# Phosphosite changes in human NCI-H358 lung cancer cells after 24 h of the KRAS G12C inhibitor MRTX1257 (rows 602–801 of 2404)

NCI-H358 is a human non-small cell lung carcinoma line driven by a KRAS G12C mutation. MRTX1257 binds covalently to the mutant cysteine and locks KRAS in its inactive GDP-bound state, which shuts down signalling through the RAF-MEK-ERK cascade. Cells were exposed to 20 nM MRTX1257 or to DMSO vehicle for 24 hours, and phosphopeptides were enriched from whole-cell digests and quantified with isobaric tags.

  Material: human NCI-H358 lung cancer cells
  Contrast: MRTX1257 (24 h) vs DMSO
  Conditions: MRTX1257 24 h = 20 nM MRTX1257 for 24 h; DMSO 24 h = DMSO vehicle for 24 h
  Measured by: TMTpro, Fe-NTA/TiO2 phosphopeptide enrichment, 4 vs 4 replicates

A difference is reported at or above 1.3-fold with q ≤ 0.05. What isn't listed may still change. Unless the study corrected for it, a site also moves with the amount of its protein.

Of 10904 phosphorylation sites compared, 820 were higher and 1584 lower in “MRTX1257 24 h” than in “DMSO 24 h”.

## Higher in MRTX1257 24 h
  TJP3 S331 [O95049] — 1.5x, 4/4 agree
  PPP1R12C S454 [Q9BZL4] — 1.5x, 4/4 agree
  BCL9L T129 [Q86UU0] — 1.5x, 4/4 agree
  SRSF10 S253 [O75494] — 1.5x, 4/4 agree
  DCAF8 S99 [Q5TAQ9] — 1.5x, 4/4 agree
  NHSL3 S862 [Q9P206] — 1.5x, 4/4 agree
  CREB1 S257 [P16220] — 1.5x, 4/4 agree
  ERCC5 S341 [P28715] — 1.5x, 4/4 agree
  PHLDB1 S443 [Q86UU1] — 1.5x, 4/4 agree
  TCEAL3 S65 [Q969E4] — 1.5x, 4/4 agree
  CHD4 S1531 [Q14839] — 1.5x, 4/4 agree
  IFI16 S780 [Q16666] — 1.5x, 4/4 agree
  DSP S22 [P15924] — 1.5x, 4/4 agree
  RANBP10 S365 [Q6VN20] — 1.5x, 4/4 agree
  CCNT2 S549 [O60583] — 1.5x, 4/4 agree
  ADD1 S464 [P35611] — 1.5x, 4/4 agree
  TNKS1BP1 S369 [Q9C0C2] — 1.5x, 4/4 agree
  SRSF10 S158 [O75494] — 1.5x, 4/4 agree
  ZNF609 S576 [O15014] — 1.5x, 4/4 agree
  FCHSD1 S444 [Q86WN1] — 1.5x, 4/4 agree
  AHDC1 T99 [Q5TGY3] — 1.5x, 4/4 agree
  GLCCI1 S148 [Q86VQ1] — 1.5x, 4/4 agree
  BAZ2A S1770 [Q9UIF9] — 1.5x, 4/4 agree
  LMNA S636 [P02545] — 1.5x, 4/4 agree
  ATAT1 S315 [Q5SQI0] — 1.5x, 4/4 agree
  MCC S294 [P23508] — 1.5x, 4/4 agree
  PHLDB1 S404 [Q86UU1] — 1.5x, 4/4 agree
  CREBBP S2063 [Q92793] — 1.5x, 4/4 agree
  LIMA1 S686 [Q9UHB6] — 1.5x, 4/4 agree
  EIF4G1 S1209 [Q04637] — 1.5x, 4/4 agree
  MAPRE2 S222 [Q15555] — 1.5x, 4/4 agree
  NF1 S864 [P21359] — 1.5x, 4/4 agree
  MAP1B S1779 [P46821] — 1.5x, 4/4 agree
  PHLDB1 S563 [Q86UU1] — 1.5x, 4/4 agree
  LIMCH1 S973 [Q9UPQ0] — 1.5x, 4/4 agree
  EPB41L1 S541 [Q9H4G0] — 1.5x, 4/4 agree
  NFIB S264 [O00712] — 1.5x, 4/4 agree
  ERCC5 S563 [P28715] — 1.5x, 4/4 agree
  SAMTOR S18 [Q1RMZ1] — 1.5x, 4/4 agree
  GLCCI1 S223 [Q86VQ1] — 1.5x, 4/4 agree
  CDK12 S334 [Q9NYV4] — 1.5x, 4/4 agree
  ABLIM1 S655 [O14639] — 1.5x, 4/4 agree
  THRAP3 S746 [Q9Y2W1] — 1.5x, 4/4 agree
  SAMHD1 S33 [Q9Y3Z3] — 1.5x, 4/4 agree
  PLEKHA7 S612 [Q6IQ23] — 1.5x, 4/4 agree
  ISCU S29 [Q9H1K1] — 1.5x, 4/4 agree
  AHNAK S819 [Q09666] — 1.5x, 4/4 agree
  CEP43 S156 [O95684] — 1.5x, 4/4 agree
  THRAP3 S740 [Q9Y2W1] — 1.5x, 4/4 agree
  RTKN S529 [Q9BST9] — 1.5x, 4/4 agree
  BRD4 S1117 [O60885] — 1.5x, 4/4 agree
  MEF2C S396 [Q06413] — 1.5x, 4/4 agree
  EYA1 S314 [Q99502] — 1.5x, 4/4 agree
  ATL3 S535 [Q6DD88] — 1.5x, 4/4 agree
  NCOR1 T1522 [O75376] — 1.5x, 4/4 agree
  SRSF7 S192 [Q16629] — 1.5x, 4/4 agree
  RBM15B T238 [Q8NDT2] — 1.5x, 4/4 agree
  TP53BP1 S1673 [Q12888] — 1.5x, 4/4 agree
  SUN2 S38 [Q9UH99] — 1.5x, 4/4 agree
  ZMYM3 S51 [Q14202] — 1.5x, 4/4 agree
  THRAP3 S320 [Q9Y2W1] — 1.5x, 4/4 agree
  MAGED1 S322 [Q9Y5V3] — 1.5x, 4/4 agree
  NCOR1 S2438 [O75376] — 1.5x, 4/4 agree
  EMSY S173 [Q7Z589] — 1.5x, 4/4 agree
  CENPI S284 [Q92674] — 1.5x, 4/4 agree
  YEATS2 S465 [Q9ULM3] — 1.5x, 4/4 agree
  LASP1 T104 [Q14847] — 1.5x, 4/4 agree
  CCDC6 S352 [Q16204] — 1.5x, 4/4 agree
  PIP4K2B S319 [P78356] — 1.5x, 4/4 agree
  MARK2 T467 [Q7KZI7] — 1.5x, 4/4 agree
  RALGAPA2 S821 [Q2PPJ7] — 1.5x, 4/4 agree
  RPS6KA3 S369 [P51812] — 1.5x, 4/4 agree
  AHDC1 S1507 [Q5TGY3] — 1.5x, 4/4 agree
  THRAP3 S55 [Q9Y2W1] — 1.5x, 4/4 agree
  TCEA3 S115 [O75764] — 1.5x, 4/4 agree
  HNRNPU S59 [Q00839] — 1.5x, 4/4 agree
  ZNF516 T930 [Q92618] — 1.5x, 4/4 agree
  CHAMP1 S282 [Q96JM3] — 1.5x, 4/4 agree
  SCRIB S1309 [Q14160] — 1.5x, 4/4 agree
  TP53BP1 S1635 [Q12888] — 1.5x, 4/4 agree
  CGN S155 [Q9P2M7] — 1.5x, 4/4 agree
  NFIC S305 [P08651] — 1.5x, 4/4 agree
  BAZ2B S1680 [Q9UIF8] — 1.5x, 4/4 agree
  SLC20A2 S256 [Q08357] — 1.5x, 4/4 agree
  PPIG S415 [Q13427] — 1.5x, 4/4 agree
  ARHGAP23 S423 [Q9P227] — 1.5x, 4/4 agree
  NHSL3 T185 [Q9P206] — 1.5x, 4/4 agree
  TP53BP1 S831 [Q12888] — 1.5x, 4/4 agree
  CEP68 S447 [Q76N32] — 1.5x, 4/4 agree
  WASHC2A S1091 [Q641Q2] — 1.5x, 4/4 agree
  NCOR2 S1558 [Q9Y618] — 1.5x, 4/4 agree
  C6orf132 S373 [Q5T0Z8] — 1.5x, 4/4 agree
  AMPD2 S136 [Q01433] — 1.5x, 4/4 agree
  PYGO2 T302 [Q9BRQ0] — 1.5x, 4/4 agree
  ACIN1 S388 [Q9UKV3] — 1.5x, 4/4 agree
  HDGFL2 S633 [Q7Z4V5] — 1.5x, 4/4 agree
  MTCL1 S196 [Q9Y4B5] — 1.5x, 4/4 agree
  SYNE2 T6365 [Q8WXH0] — 1.5x, 4/4 agree
  ABLIM1 S455 [O14639] — 1.5x, 4/4 agree
  ABLIM1 S458 [O14639] — 1.5x, 4/4 agree

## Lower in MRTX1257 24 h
  TCOF1 S906 [Q13428] — 2.2x, 4/4 agree
  KMT2A T2525 [Q03164] — 2.2x, 4/4 agree
  EIF4B T18 [P23588] — 2.2x, 4/4 agree
  MSL1 T386 [Q68DK7] — 2.2x, 4/4 agree
  UNG S23 [P13051] — 2.2x, 4/4 agree
  TLK2 T52 [Q86UE8] — 2.2x, 4/4 agree
  LRWD1 S243 [Q9UFC0] — 2.1x, 4/4 agree
  MRTFA S6 [Q969V6] — 2.1x, 4/4 agree
  C16orf87 S91 [Q6PH81] — 2.1x, 4/4 agree
  GOLGA5 S116 [Q8TBA6] — 2.1x, 4/4 agree
  RAI1 T1136 [Q7Z5J4] — 2.1x, 4/4 agree
  CAD S1859 [P27708] — 2.1x, 4/4 agree
  MTA1 S576 [Q13330] — 2.1x, 4/4 agree
  MAP1B S1400 [P46821] — 2.1x, 4/4 agree
  FAM91A1 S671 [Q658Y4] — 2.1x, 4/4 agree
  SETX S1366 [Q7Z333] — 2.1x, 4/4 agree
  HMGCS1 S495 [Q01581] — 2.1x, 4/4 agree
  HMGA1 T53 [P17096] — 2.1x, 4/4 agree
  PPP4R3B S840 [Q5MIZ7] — 2.1x, 4/4 agree
  BCL9L S991 [Q86UU0] — 2.1x, 4/4 agree
  SUCO Y1095 [Q9UBS9] — 2.1x, 4/4 agree
  FAM76B T215 [Q5HYJ3] — 2.1x, 4/4 agree
  PRR14 S29 [Q9BWN1] — 2.1x, 4/4 agree
  HUWE1 T1722 [Q7Z6Z7] — 2.1x, 4/4 agree
  RIF1 S2196 [Q5UIP0] — 2.1x, 4/4 agree
  SETDB1 S1066 [Q15047] — 2.1x, 4/4 agree
  DONSON S34 [Q9NYP3] — 2.1x, 4/4 agree
  MDC1 S998 [Q14676] — 2.1x, 4/4 agree
  RBM27 T888 [Q9P2N5] — 2.1x, 4/4 agree
  MLLT3 S301 [P42568] — 2.1x, 4/4 agree
  HNRNPK S116 [P61978] — 2.1x, 4/4 agree
  MCMBP T160 [Q9BTE3] — 2.1x, 4/4 agree
  ANLN S323 [Q9NQW6] — 2.1x, 4/4 agree
  ESF1 S153 [Q9H501] — 2.1x, 4/4 agree
  AMBRA1 S639 [Q9C0C7] — 2.1x, 4/4 agree
  CCDC88C S227 [Q9P219] — 2.1x, 4/4 agree
  AHNAK2 S4419 [Q8IVF2] — 2.1x, 4/4 agree
  TICRR S923 [Q7Z2Z1] — 2.1x, 4/4 agree
  EHBP1 S759 [Q8NDI1] — 2.1x, 4/4 agree
  TOP2B S1550 [Q02880] — 2.1x, 4/4 agree
  ANKLE2 S268 [Q86XL3] — 2.1x, 4/4 agree
  ZYX S344 [Q15942] — 2.1x, 4/4 agree
  ATRIP S224 [Q8WXE1] — 2.1x, 4/4 agree
  GLYR1 S167 [Q49A26] — 2.1x, 4/4 agree
  MYO5A S1652 [Q9Y4I1] — 2.1x, 4/4 agree
  ACIN1 S1161 [Q9UKV3] — 2.1x, 4/4 agree
  UFD1 S247 [Q92890] — 2.1x, 4/4 agree
  PIMREG S131 [Q9BSJ6] — 2.1x, 4/4 agree
  RAPGEF6 S1494 [Q8TEU7] — 2.1x, 4/4 agree
  TNFRSF21 S541 [O75509] — 2.1x, 4/4 agree
  BCL7C S126 [Q8WUZ0] — 2.1x, 4/4 agree
  RIF1 S2234 [Q5UIP0] — 2.1x, 4/4 agree
  ZC3H13 S993 [Q5T200] — 2.1x, 4/4 agree
  WEE1 S642 [P30291] — 2.1x, 4/4 agree
  SUV39H2 S388 [Q9H5I1] — 2.1x, 4/4 agree
  RIF1 S2348 [Q5UIP0] — 2.1x, 4/4 agree
  TACC3 S434 [Q9Y6A5] — 2.1x, 4/4 agree
  DUSP16 S501 [Q9BY84] — 2.1x, 4/4 agree
  EME1 S117 [Q96AY2] — 2.1x, 4/4 agree
  SPDL1 S515 [Q96EA4] — 2.1x, 4/4 agree
  SETD2 T2101 [Q9BYW2] — 2.1x, 4/4 agree
  SKP2 S64 [Q13309] — 2.1x, 4/4 agree
  INO80B S63 [Q9C086] — 2x, 4/4 agree
  RSRC2 S104 [Q7L4I2] — 2x, 4/4 agree
  NOP2 S786 [P46087] — 2x, 4/4 agree
  CAMSAP2 S862 [Q08AD1] — 2x, 4/4 agree
  MATR3 S188 [P43243] — 2x, 4/4 agree
  NEK9 S827 [Q8TD19] — 2x, 4/4 agree
  ORC1 S199 [Q13415] — 2x, 4/4 agree
  SH3PXD2A S1056 [Q5TCZ1] — 2x, 4/4 agree
  SF3B2 S344 [Q13435] — 2x, 4/4 agree
  MICAL3 S1704 [Q7RTP6] — 2x, 4/4 agree
  UNG S14 [P13051] — 2x, 4/4 agree
  KMT2B T712 [Q9UMN6] — 2x, 4/4 agree
  SLF2 T551 [Q8IX21] — 2x, 4/4 agree
  TGOLN2 S351 [O43493] — 2x, 4/4 agree
  KAT7 T88 [O95251] — 2x, 4/4 agree
  MYBL2 T538 [P10244] — 2x, 4/4 agree
  CDC20 T106 [Q12834] — 2x, 4/4 agree
  HMGN1 S7 [P05114] — 2x, 4/4 agree
  TNS3 S660 [Q68CZ2] — 2x, 4/4 agree
  PTK2 S910 [Q05397] — 2x, 4/4 agree
  REV1 S1108 [Q9UBZ9] — 2x, 4/4 agree
  NIPBL T599 [Q6KC79] — 2x, 4/4 agree
  MACF1 S1377 [Q9UPN3] — 2x, 4/4 agree
  MLPH S266 [Q9BV36] — 2x, 4/4 agree
  SRRM2 S973 [Q9UQ35] — 2x, 4/4 agree
  CENPC S176 [Q03188] — 2x, 4/4 agree
  AKAP11 S448 [Q9UKA4] — 2x, 4/4 agree
  EIF2AK3 S555 [Q9NZJ5] — 2x, 4/4 agree
  LMNA S423 [P02545] — 2x, 4/4 agree
  BARD1 T299 [Q99728] — 2x, 4/4 agree
  VCPIP1 T761 [Q96JH7] — 2x, 4/4 agree
  MTDH S298 [Q86UE4] — 2x, 4/4 agree
  RAF1 S29 [P04049] — 2x, 4/4 agree
  WIZ S1106 [O95785] — 2x, 4/4 agree
  MGA S1457 [Q8IWI9] — 2x, 4/4 agree
  SLC20A1 S288 [Q8WUM9] — 2x, 4/4 agree
  MYBBP1A S1163 [Q9BQG0] — 2x, 4/4 agree
  FLNB S2107 [O75369] — 2x, 4/4 agree